**oxct1 (Succinyl-CoA:3-ketoacid-coenzyme A transferase), Xenopus tropicalis**

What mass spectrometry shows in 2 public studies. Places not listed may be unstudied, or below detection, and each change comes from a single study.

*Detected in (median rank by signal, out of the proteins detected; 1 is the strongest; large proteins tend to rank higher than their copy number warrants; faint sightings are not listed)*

* embryo	no. 300 of 1900 (1 study)
* toe tip	no. 960 of 2300 (1 study)
* toe tip with claw	no. 1100 of 2100 (1 study)
* back skin	no. 1200 of 2100 (1 study)